Title: Protein changes in 120 h mouse gastruloids compared with the starting ES cells [1-352 of 1409]

Mouse gastruloids at 120 h, the end point of the protocol, are elongated structures with an anterior–posterior axis, somite-like paraxial mesoderm, neural tube-like tissue and gut endoderm, generated by aggregating ES cells and pulsing them with the Wnt activator CHIR99021 at 48 h. Here they are set against the undifferentiated ES cells, cultured in serum with LIF, used to make them.

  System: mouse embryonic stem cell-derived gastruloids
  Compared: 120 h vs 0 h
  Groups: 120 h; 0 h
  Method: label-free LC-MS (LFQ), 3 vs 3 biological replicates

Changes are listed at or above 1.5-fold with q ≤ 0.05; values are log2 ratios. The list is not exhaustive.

Of 4914 proteins compared, 711 were higher and 698 lower in “120 h” than in “0 h”.

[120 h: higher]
  Rbp1, Retinol-binding protein 1; +5.3, 3/3 agree
  Crabp2, Cellular retinoic acid-binding protein 2; +5.1, 3/3 agree
  Dpysl5, Dihydropyrimidinase-related protein 5; +3.8, 3/3 agree
  Ncam1, Neural cell adhesion molecule 1; +3.6, 3/3 agree
  Cul7, Cullin-7; +3.1, 3/3 agree
  Pxdn, Peroxidasin homolog; +3.1, 3/3 agree
  Dpysl2, Dihydropyrimidinase-related protein 2; +3.1, 3/3 agree
  Ptbp2, Polypyrimidine tract-binding protein 2; +3.0, 3/3 agree
  Ptk7, Inactive tyrosine-protein kinase 7; +2.9, 3/3 agree
  Msi1, RNA-binding protein Musashi homolog 1; +2.7, 3/3 agree
  Peg3, Paternally-expressed gene 3 protein; +2.7, 3/3 agree
  Mex3a, Mex3 RNA binding family member A; +2.7, 3/3 agree
  Grsf1, G-rich sequence factor 1; +2.6, 3/3 agree
  Hmgb3, High mobility group protein B3; +2.6, 3/3 agree
  Arid3b, AT-rich interactive domain-containing protein 3B; +2.6, 3/3 agree
  Lrp1, Prolow-density lipoprotein receptor-related protein 1; +2.6, 3/3 agree
  Mest, Mesoderm-specific transcript protein; +2.5, 3/3 agree
  Zyx, Zyxin; +2.5, 3/3 agree
  Cbx2, Chromobox protein homolog 2; +2.5, 3/3 agree
  Pak1, Serine/threonine-protein kinase PAK 1; +2.4, 3/3 agree
  Hp1bp3, Heterochromatin protein 1-binding protein 3; +2.4, 3/3 agree
  Sh3bgrl, Adapter Sh3bgrl; +2.4, 3/3 agree
  Pcbp4, Poly(rC)-binding protein 4; +2.3, 3/3 agree
  Rbm3, RNA-binding protein 3; +2.2, 3/3 agree
  Slc2a1, Solute carrier family 2, facilitated glucose transporter member 1; +2.2, 3/3 agree
  Fads2, Acyl-CoA 6-desaturase; +2.1, 3/3 agree
  Hmgn5, High mobility group nucleosome-binding domain-containing protein 5; +2.1, 3/3 agree
  Crmp1, Dihydropyrimidinase-related protein 1; +2.0, 3/3 agree
  Selenoh, Selenoprotein H; +2.0, 3/3 agree
  Oat, Ornithine aminotransferase, mitochondrial; +2.0, 3/3 agree
  Cpd, Carboxypeptidase D; +2.0, 3/3 agree
  Igf2bp3, Insulin-like growth factor 2 mRNA-binding protein 3; +1.9, 3/3 agree
  Macroh2a2, Core histone macro-H2A.2; +1.9, 3/3 agree
  Serpinh1, Serpin H1; +1.9, 3/3 agree
  Gpc4, Glypican-4; +1.9, 3/3 agree
  Farp1, FERM, ARHGEF and pleckstrin domain-containing protein 1; +1.9, 3/3 agree
  Ssbp3, Single-stranded DNA-binding protein 3; +1.8, 3/3 agree
  Limd2, LIM domain-containing protein 2; +1.8, 3/3 agree
  Wiz, Protein Wiz; +1.8, 3/3 agree
  Smarca1, SWI/SNF-related matrix-associated actin-dependent regulator of chromatin subfamily A member 1; +1.8, 3/3 agree
  Hmga2, High mobility group protein HMGI-C; +1.8, 3/3 agree
  Fau, Ubiquitin-like FUBI-ribosomal protein eS30 fusion protein; +1.8, 3/3 agree
  Pafah1b2, Platelet-activating factor acetylhydrolase IB subunit alpha2; +1.8, 3/3 agree
  Zc3hav1l, Zinc finger CCCH-type antiviral protein 1-like; +1.8, 3/3 agree
  Marcks, Myristoylated alanine-rich C-kinase substrate; +1.8, 3/3 agree
  Crabp1, Cellular retinoic acid-binding protein 1; +1.8, 3/3 agree
  Scd2/Scd3, Stearoyl-CoA desaturase 2; +1.7, 3/3 agree
  Gpx1, Glutathione peroxidase 1; +1.7, 3/3 agree
  Cand2, Cullin-associated NEDD8-dissociated protein 2; +1.7, 3/3 agree
  Obsl1, Obscurin-like protein 1; +1.7, 3/3 agree
  Cfl2, Cofilin-2; +1.7, 3/3 agree
  Casp6, Caspase-6; +1.7, 3/3 agree
  Dock7, Dedicator of cytokinesis protein 7; +1.7, 3/3 agree
  Pclaf, PCNA-associated factor; +1.7, 3/3 agree
  Selenot, Thioredoxin reductase-like selenoprotein T; +1.6, 3/3 agree
  Fah, Fumarylacetoacetase; +1.6, 3/3 agree
  Dbn1, Drebrin; +1.6, 3/3 agree
  Epb41l3, Band 4.1-like protein 3; +1.6, 3/3 agree
  Maged2, Melanoma-associated antigen D1; +1.6, 3/3 agree
  Top2b, DNA topoisomerase 2-beta; +1.6, 3/3 agree
  Arfgap2, ADP-ribosylation factor GTPase-activating protein 2; +1.6, 3/3 agree
  Zcchc3, Zinc finger CCHC domain-containing protein 3; +1.6, 3/3 agree
  Arhgap35, Rho GTPase-activating protein 35; +1.5, 3/3 agree
  Gja1, Gap junction alpha-1 protein; +1.5, 3/3 agree
  Gtf2i, General transcription factor II-I; +1.5, 3/3 agree
  Soat1, Sterol O-acyltransferase 1; +1.5, 3/3 agree
  Pfn2, Profilin-2; +1.5, 3/3 agree
  H1-0, Histone H1.0; +1.5, 3/3 agree
  Pls3, Plastin-3; +1.5, 3/3 agree
  H2bu2/H2bc26/H2bc21, H2B.U histone 2; +1.5, 3/3 agree
  Homer3, Homer protein homolog 3; +1.5, 2/2 agree
  Cyp51a1, Lanosterol 14-alpha demethylase; +1.5, 3/3 agree
  Dcxr, L-xylulose reductase; +1.5, 3/3 agree
  Trio, Triple functional domain protein; +1.4, 3/3 agree
  Znf326, DBIRD complex subunit ZNF326; +1.4, 3/3 agree
  Gls, Glutaminase kidney isoform, mitochondrial; +1.4, 3/3 agree
  Atg4b, Cysteine protease ATG4B; +1.4, 3/3 agree
  Grcc10, Protein C10; +1.4, 3/3 agree
  Xrn1, 5'-3' exoribonuclease 1; +1.4, 3/3 agree
  Mogs, Mannosyl-oligosaccharide glucosidase; +1.4, 3/3 agree
  Anxa5, Annexin A5; +1.4, 3/3 agree
  Tfap4, BHLH domain-containing protein; +1.4, 3/3 agree
  Dhdh, Trans-1,2-dihydrobenzene-1,2-diol dehydrogenase; +1.4, 2/2 agree
  Rab34, Ras-related protein Rab-34; +1.4, 3/3 agree
  Man2a1, Alpha-mannosidase 2; +1.4, 3/3 agree
  Commd3, COMM domain-containing protein 3; +1.4, 3/3 agree
  Tpm4, Tropomyosin alpha-4 chain; +1.4, 3/3 agree
  Add3, Gamma-adducin; +1.4, 3/3 agree

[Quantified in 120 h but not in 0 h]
  Lhpp, Phospholysine phosphohistidine inorganic pyrophosphate phosphatase; 3/3 replicates
  Alox15, Polyunsaturated fatty acid lipoxygenase ALOX15; 3/3 replicates
  Arg1, Arginase-1; 3/3 replicates
  Cdh2, Cadherin-2; 3/3 replicates
  Greb1l, GREB1-like protein; 3/3 replicates
  Hoxb9, Homeobox protein Hox-B9; 3/3 replicates
  Prtg, Protogenin; 3/3 replicates
  Frem2, FRAS1-related extracellular matrix protein 2; 3/3 replicates
  Dock11, Dedicator of cytokinesis protein 11; 3/3 replicates
  Aldh1a2, Retinal dehydrogenase 2; 3/3 replicates
  Cdx2, Homeobox protein CDX-2; 3/3 replicates
  Ebp, 3-beta-hydroxysteroid-Delta(8),Delta(7)-isomerase; 3/3 replicates
  Mdk, Midkine; 3/3 replicates
  Sort1, Sortilin; 3/3 replicates
  Map1lc3a, Microtubule-associated protein 1 light chain 3 alpha; 3/3 replicates
  Gpc1, Glypican-1; 3/3 replicates
  Galnt7, N-acetylgalactosaminyltransferase 7; 3/3 replicates
  Tcaf1, TRPM8 channel-associated factor 1; 3/3 replicates
  Polr2l, DNA-directed RNA polymerases I, II, and III subunit RPABC5; 3/3 replicates
  Vrtn, Vertnin; 3/3 replicates
  Igdcc3, Immunoglobulin superfamily DCC subclass member 3; 3/3 replicates
  Efnb1, Ephrin-B1; 3/3 replicates
  Prom1, Prominin-1; 3/3 replicates
  Nr6a1, Nuclear receptor subfamily 6 group A member 1; 3/3 replicates
  Ca3, Carbonic anhydrase 3; 3/3 replicates
  Gpc3, Glypican-3; 3/3 replicates
  Sall2, Sal-like protein 2; 3/3 replicates
  Erap1, Endoplasmic reticulum aminopeptidase 1; 3/3 replicates
  Vcan, Versican core protein; 3/3 replicates
  Slc25a10, Mitochondrial dicarboxylate carrier; 3/3 replicates
  Nt5e, 5'-nucleotidase; 3/3 replicates
  Ndn, Necdin; 3/3 replicates
  Mrc2, C-type mannose receptor 2; 3/3 replicates
  Slc25a12, Electrogenic aspartate/glutamate antiporter SLC25A12, mitochondrial; 3/3 replicates
  Suv39h1, Histone-lysine N-methyltransferase SUV39H1; 3/3 replicates
  Znf385a, Zinc finger protein 385A; 3/3 replicates
  Parva, Alpha-parvin; 3/3 replicates
  Wls, Protein wntless homolog; 3/3 replicates
  Dipk2a, Divergent protein kinase domain 2A; 3/3 replicates
  Map3k20, Mitogen-activated protein kinase kinase kinase 20; 3/3 replicates
  Ncoa2, Nuclear receptor coactivator 2; 3/3 replicates
  Rbmx, RNA-binding motif protein, X chromosome; 3/3 replicates
  Fabp7, Fatty acid-binding protein, brain; 3/3 replicates
  Hoxc8/Hoxb8, Homeobox protein Hox-C8; 3/3 replicates
  gag-pol, Putative gag-pol protein; 3/3 replicates
  Map7d1, MAP7 domain-containing protein 1; 3/3 replicates
  Phc2, Polyhomeotic-like protein 2; 3/3 replicates
  Tpbg, Trophoblast glycoprotein; 3/3 replicates
  Il17rd, Interleukin-17 receptor D; 3/3 replicates
  Ormdl1, ORM1-like protein 1; 3/3 replicates
  Fgf8, Fibroblast growth factor 8; 3/3 replicates
  Keap1, Kelch-like ECH-associated protein 1; 3/3 replicates
  Hdgfl3, Hepatoma-derived growth factor-related protein 3; 3/3 replicates
  Ccdc50, Coiled-coil domain-containing protein 50; 3/3 replicates
  Sh3pxd2b, SH3 and PX domain-containing protein 2B; 3/3 replicates
  Slc25a24, Mitochondrial adenyl nucleotide antiporter SLC25A24; 3/3 replicates
  Znf22, Zinc finger protein 22; 3/3 replicates
  Zfp871, Zinc finger protein 871; 3/3 replicates
  AW551984, von Willebrand factor A domain-containing protein 5A; 3/3 replicates
  Dlg3, Disks large homolog 3; 3/3 replicates
  Ccdc93, Coiled-coil domain-containing protein 93; 3/3 replicates
  Rai1, Retinoic acid-induced protein 1; 3/3 replicates
  Mcc, Mutated in colorectal cancers; 3/3 replicates
  Cnot6, CCR4-NOT transcription complex subunit 6; 3/3 replicates
  Acbd6, Acyl-CoA-binding domain-containing protein 6; 3/3 replicates
  Gyg1, Glycogenin-1; 3/3 replicates
  Lrp4, Low-density lipoprotein receptor-related protein 4; 3/3 replicates
  Sdcbp, Syntenin-1; 3/3 replicates
  Ift22, Intraflagellar transport protein 22 homolog; 3/3 replicates
  Sh3kbp1, SH3 domain-containing kinase-binding protein 1; 3/3 replicates
  Armcx2, Armadillo repeat-containing X-linked protein 2; 3/3 replicates
  Paip2b, Polyadenylate-binding protein-interacting protein 2B; 3/3 replicates
  Nsmaf, Protein FAN; 3/3 replicates
  Lrrc42, Leucine-rich repeat-containing protein 42; 3/3 replicates
  Taf12, Transcription initiation factor TFIID subunit 12; 3/3 replicates
  Palld, Palladin; 3/3 replicates
  Sp8/Sp9, Transcription factor Sp8; 3/3 replicates
  Khnyn, Protein KHNYN; 3/3 replicates
  Vangl2, Vang-like protein 2; 3/3 replicates
  Odc1, Ornithine decarboxylase; 3/3 replicates
  Tenm4, Teneurin-4; 3/3 replicates
  Mrtfb, Myocardin-related transcription factor B; 3/3 replicates
  B3gnt7, UDP-GlcNAc:betaGal beta-1,3-N-acetylglucosaminyltransferase 7; 3/3 replicates
  Ccnd1, G1/S-specific cyclin-D1; 3/3 replicates
  Hmgcr, 3-hydroxy-3-methylglutaryl-coenzyme A reductase; 3/3 replicates
  Poglut3, Protein O-glucosyltransferase 3; 3/3 replicates
  Bcl7a, B-cell CLL/lymphoma 7 protein family member A; 3/3 replicates
  Mbip, MAP3K12-binding inhibitory protein 1; 3/3 replicates

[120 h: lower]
  Ahnak, AHNAK nucleoprotein; -6.4, 3/3 agree
  Myof, Myoferlin; -5.9, 3/3 agree
  Gcna, Germ cell nuclear acidic protein; -5.1, 3/3 agree
  Lmna, Prelamin-A/C; -5.1, 3/3 agree
  Tet1, Methylcytosine dioxygenase TET1; -4.3, 3/3 agree
  Cobl, Protein cordon-bleu; -4.2, 3/3 agree
  Lama1, Laminin subunit alpha-1; -4.2, 3/3 agree
  Fabp3, Fatty acid-binding protein, heart; -4.0, 3/3 agree
  Bcam, Basal cell adhesion molecule; -3.9, 2/2 agree
  Zfp980, OTTMUSG00000011070 protein; -3.8, 2/2 agree
  Tgm2, Protein-glutamine gamma-glutamyltransferase 2; -3.6, 2/2 agree
  Mvp, Major vault protein; -3.6, 3/3 agree
  Tuba3a, Tubulin alpha-3 chain; -3.5, 3/3 agree
  Hspb1, Heat shock protein beta-1; -3.5, 3/3 agree
  Myo18a, Unconventional myosin-XVIIIa; -3.4, 3/3 agree
  Baz1a, Bromodomain adjacent to zinc finger domain protein 1A; -3.2, 3/3 agree
  Nid1, Nidogen-1; -3.1, 3/3 agree
  Dnmt3l, DNA (cytosine-5)-methyltransferase 3-like; -3.1, 3/3 agree
  Pecam1, Platelet endothelial cell adhesion molecule; -3.1, 2/2 agree
  Myo1c, Unconventional myosin-Ic; -3.0, 3/3 agree
  Pycard, Apoptosis-associated speck-like protein containing a CARD; -2.8, 3/3 agree
  Slc38a4, Sodium-coupled neutral amino acid transporter 4; -2.8, 3/3 agree
  Cpt1a, Carnitine O-palmitoyltransferase 1, liver isoform; -2.8, 3/3 agree
  Ly75, Lymphocyte antigen 75; -2.7, 3/3 agree
  Ephx1, Epoxide hydrolase 1; -2.7, 3/3 agree
  Flot1, Flotillin-1; -2.7, 3/3 agree
  Txnip, Thioredoxin-interacting protein; -2.7, 3/3 agree
  Cth, Cystathionine gamma-lyase; -2.7, 3/3 agree
  Apoe, Apolipoprotein E; -2.7, 3/3 agree
  Atp1b1, Sodium/potassium-transporting ATPase subunit beta-1; -2.7, 3/3 agree
  Slc7a3, Cationic amino acid transporter 3; -2.7, 3/3 agree
  Pfkp, ATP-dependent 6-phosphofructokinase, platelet type; -2.6, 3/3 agree
  Fblim1, Filamin-binding LIM protein 1; -2.6, 3/3 agree
  Rbmxl2; -2.6, 3/3 agree
  Utf1, Undifferentiated embryonic cell transcription factor 1; -2.5, 3/3 agree
  Ckb, Creatine kinase B-type; -2.5, 3/3 agree
  Usp28, Ubiquitin carboxyl-terminal hydrolase 28; -2.5, 3/3 agree
  Map7, Ensconsin; -2.5, 2/2 agree
  Fbxo15, F-box only protein 15; -2.4, 2/2 agree
  Tdh, L-threonine 3-dehydrogenase, mitochondrial; -2.4, 3/3 agree
  Zfp57, Zinc finger protein 57; -2.4, 3/3 agree
  Aldh1b1, Aldehyde dehydrogenase X, mitochondrial; -2.3, 2/2 agree
  Dppa5a, Developmental pluripotency-associated protein 5A; -2.3, 2/2 agree
  Abcc4, ATP-binding cassette sub-family C member 4; -2.3, 3/3 agree
  Zfp997, Uncharacterized protein; -2.3, 3/3 agree
  Dppa4, Developmental pluripotency-associated protein 4; -2.2, 2/2 agree
  L1td1, LINE-1 type transposase domain-containing protein 1; -2.2, 3/3 agree
  Upp1, Uridine phosphorylase 1; -2.2, 3/3 agree
  Pou5f1, POU domain, class 5, transcription factor 1; -2.2, 3/3 agree
  Apobec3, DNA dC->dU-editing enzyme APOBEC-3; -2.2, 2/2 agree
  Sorl1, Sortilin-related receptor; -2.2, 3/3 agree
  Alg13, UDP-N-acetylglucosamine transferase subunit ALG13; -2.1, 3/3 agree
  Scml2, Scm polycomb group protein like 2; -2.1, 3/3 agree
  Pyst3, Dual specificity protein phosphatase; -2.1, 3/3 agree
  Irf2bpl, Probable E3 ubiquitin-protein ligase IRF2BPL; -2.1, 3/3 agree
  Dhtkd1, 2-oxoadipate dehydrogenase complex component E1; -2.1, 3/3 agree
  Ftl1, Ferritin light chain 1; -2.1, 3/3 agree
  Rbpj, Recombining binding protein suppressor of hairless; -2.0, 3/3 agree
  Wdtc1, WD and tetratricopeptide repeats protein 1; -2.0, 3/3 agree
  Nfatc2ip, NFATC2-interacting protein; -2.0, 3/3 agree
  Mtrr, Methionine synthase reductase; -2.0, 2/2 agree
  Plcd1, 1-phosphatidylinositol 4,5-bisphosphate phosphodiesterase delta-1; -2.0, 3/3 agree
  Tst, Thiosulfate sulfurtransferase; -1.9, 3/3 agree
  Sod2, Superoxide dismutase [Mn], mitochondrial; -1.9, 3/3 agree
  Dnajc21, DnaJ homolog subfamily C member 21; -1.9, 3/3 agree
  Gsn, Gelsolin; -1.9, 2/2 agree
  Myo1e, Unconventional myosin-Ie; -1.9, 3/3 agree
  Tubb3, Tubulin beta-3 chain; -1.9, 2/2 agree
  Kank2, KN motif and ankyrin repeat domain-containing protein 2; -1.9, 3/3 agree
  Kit, Mast/stem cell growth factor receptor Kit; -1.9, 3/3 agree
  Enah, Protein enabled homolog; -1.9, 3/3 agree
  Ndrg2, Protein NDRG2; -1.8, 2/2 agree
  Gpa33, Cell surface A33 antigen; -1.8, 2/2 agree
  Pipox, Peroxisomal sarcosine oxidase; -1.8, 3/3 agree
  Stat3, Signal transducer and activator of transcription 3; -1.8, 3/3 agree
  Slc29a1, Equilibrative nucleoside transporter 1; -1.8, 3/3 agree
  Tasor, Protein TASOR; -1.8, 2/2 agree
  Plod1, Procollagen-lysine,2-oxoglutarate 5-dioxygenase 1; -1.8, 3/3 agree
  Sfn, 14-3-3 protein sigma; -1.8, 3/3 agree
  Itpk1, Inositol-tetrakisphosphate 1-kinase; -1.7, 3/3 agree
  Acot9/Acot10, Acyl-coenzyme A thioesterase 9, mitochondrial; -1.7, 3/3 agree
  Npl, N-acetylneuraminate lyase; -1.7, 3/3 agree
  Mov10, Putative helicase MOV-10; -1.7, 3/3 agree
  Llgl2, LLGL scribble cell polarity complex component 2; -1.7, 3/3 agree
  Anln, Anillin; -1.7, 3/3 agree
  Stmn2, Stathmin-2; -1.7, 2/2 agree
  Sox2, Transcription factor SOX-2; -1.7, 3/3 agree
  Mtf2, Metal-response element-binding transcription factor 2; -1.7, 3/3 agree

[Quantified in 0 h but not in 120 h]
  Cd9, CD9 antigen; 3/3 replicates
  Lire1, LINE-1 retrotransposable element ORF1 protein; 3/3 replicates
  Cltb, Clathrin light chain B; 3/3 replicates
  AU018091, Expressed sequence AU018091; 3/3 replicates
  Mcam, Cell surface glycoprotein MUC18; 3/3 replicates
  Fbxo2, F-box only protein 2; 3/3 replicates
  Icam1, Intercellular adhesion molecule 1; 3/3 replicates
  Lgals3, Galectin-3; 3/3 replicates
  Triml2, TU4 isoform A; 3/3 replicates
  Hspa1a/Hspa1b, Heat shock 70 kDa protein 1A; 3/3 replicates
  Morc1, MORC family CW-type zinc finger protein 1; 3/3 replicates
  Serpinb6c, Serpinb6c protein; 3/3 replicates
  Tcl1a, T-cell leukemia/lymphoma protein 1A; 3/3 replicates
  Chchd10, CHCH domain-containing protein; 3/3 replicates
  Fkbp6, Inactive peptidyl-prolyl cis-trans isomerase FKBP6; 3/3 replicates
  Serpinb1a, Leukocyte elastase inhibitor A; 3/3 replicates
  Atp1a3, Sodium/potassium-transporting ATPase subunit alpha-3; 3/3 replicates
  Cldn4, Claudin-4; 3/3 replicates
  Mreg, Melanoregulin; 3/3 replicates
  Hscb, Iron-sulfur cluster co-chaperone protein HscB; 3/3 replicates
  Oas1a, 2'-5'-oligoadenylate synthase 1A; 3/3 replicates
  Parvb, Beta-parvin; 3/3 replicates
  Acss1, Acetyl-coenzyme A synthetase 2-like, mitochondrial; 3/3 replicates
  Ezh1, Histone-lysine N-methyltransferase EZH1; 3/3 replicates
  Phf11, PHD finger protein 11; 3/3 replicates
  Eppk1, Epiplakin; 3/3 replicates
  Slc44a1, Choline transporter-like protein 1; 3/3 replicates
  Pls1, Plastin-1; 3/3 replicates
  Ech1, Delta(3,5)-Delta(2,4)-dienoyl-CoA isomerase, mitochondrial; 3/3 replicates
  Kat6b, Histone acetyltransferase KAT6B; 3/3 replicates
  Polr2k, DNA-directed RNA polymerases I, II, and III subunit RPABC4; 3/3 replicates
  Calb2, Calretinin; 3/3 replicates
  Itga3, Integrin alpha-3; 3/3 replicates
  Cripto, Teratocarcinoma-derived growth factor; 3/3 replicates
  Dazl, Deleted in azoospermia-like; 3/3 replicates
  Sparc, SPARC; 3/3 replicates
  Cisd3, CDGSH iron-sulfur domain-containing protein 3, mitochondrial; 3/3 replicates
  Hsd17b14, L-fucose dehydrogenase; 3/3 replicates
  Tdrd12, Putative ATP-dependent RNA helicase TDRD12; 3/3 replicates
  Tex14, Inactive serine/threonine-protein kinase TEX14; 3/3 replicates
  Nefh, Neurofilament heavy polypeptide; 3/3 replicates
  Nr0b1, Nuclear receptor subfamily 0 group B member 1; 3/3 replicates
  Agpat2, 1-acyl-sn-glycerol-3-phosphate acyltransferase beta; 3/3 replicates
  Rfx2, DNA-binding protein RFX2; 3/3 replicates
  Cdc37l1, Hsp90 co-chaperone Cdc37-like 1; 3/3 replicates
  Fthl17e, Ferritin heavy polypeptide-like 17E; 3/3 replicates
  Fam25a, Protein FAM25A; 3/3 replicates
  Rigi, Antiviral innate immune response receptor RIG-I; 3/3 replicates
  Rp2, Protein XRP2; 3/3 replicates
  Hck, Tyrosine-protein kinase HCK; 3/3 replicates
  Tbx3, T-box transcription factor TBX3; 3/3 replicates
  Lmo7, LIM domain only 7; 3/3 replicates
  Msantd2, Myb/SANT-like DNA-binding domain-containing protein 2; 3/3 replicates
  Rpp25, Ribonuclease P protein subunit p25; 3/3 replicates
  Mtmr12, Myotubularin-related protein 12; 3/3 replicates
  Fbxo42, F-box only protein 42; 3/3 replicates
  Smtn, Smoothelin; 3/3 replicates
  Klf5, Krueppel-like factor 5; 3/3 replicates
  Lmtk2, Serine/threonine-protein kinase LMTK2; 3/3 replicates
  Hpdl, 4-hydroxyphenylpyruvate dioxygenase-like protein; 3/3 replicates
  Rad1, Cell cycle checkpoint protein RAD1; 3/3 replicates
  Ccnl1, Cyclin-L1; 3/3 replicates
  Pros1, Vitamin K-dependent protein S; 3/3 replicates
  Prmt6, Protein arginine N-methyltransferase 6; 3/3 replicates
  Pnma6e, PNMA family member 6E; 3/3 replicates
  Zcchc10, Zinc finger CCHC domain-containing protein 10; 3/3 replicates
  Clgn, Calmegin; 3/3 replicates
  Ndufaf5, Arginine-hydroxylase NDUFAF5, mitochondrial; 3/3 replicates
  Crip1, Cysteine-rich protein 1; 3/3 replicates
  Ppp1r1a, Protein phosphatase 1 regulatory subunit 1A; 3/3 replicates
  Enox1, Ecto-NOX disulfide-thiol exchanger 1; 3/3 replicates
  Tfeb, Transcription factor EB; 3/3 replicates
  Niban1, Protein Niban 1; 3/3 replicates
  Trappc1, Trafficking protein particle complex subunit 1; 3/3 replicates
  Gdf3, Growth/differentiation factor 3; 3/3 replicates
  Urah, 5-hydroxyisourate hydrolase; 3/3 replicates
  Khdc3, KH domain-containing protein 3; 3/3 replicates
  Slc25a31, ADP/ATP translocase 4; 3/3 replicates
  Washc1, WASH complex subunit 1; 3/3 replicates
  Hook2, Protein Hook homolog 2; 3/3 replicates
  Prkaa2, 5'-AMP-activated protein kinase catalytic subunit alpha-2; 3/3 replicates
  Sigirr, Single Ig IL-1-related receptor; 3/3 replicates
  Fbxo6, F-box only protein 6; 3/3 replicates
  Manba, Beta-mannosidase; 3/3 replicates
  Foxo1, Forkhead box protein O1; 3/3 replicates
  Mtres1, Mitochondrial transcription rescue factor 1; 3/3 replicates
  Rbm47, RNA-binding protein 47; 3/3 replicates
  Plekhg5, Pleckstrin homology domain-containing family G member 5; 3/3 replicates

Posterior axial regulators Hoxb9 and Cdx2 and the retinoic acid-synthesising enzyme Aldh1a2 are detected only in gastruloids, matching posterior and paraxial mesoderm patterning, and Ncam1, Crabp2 and Rbp1 rise strongly. ES-cell proteins such as Dnmt3l, Pecam1, Tet1 and Slc38a4 decline. All of these are whole-aggregate measurements that combine several tissues.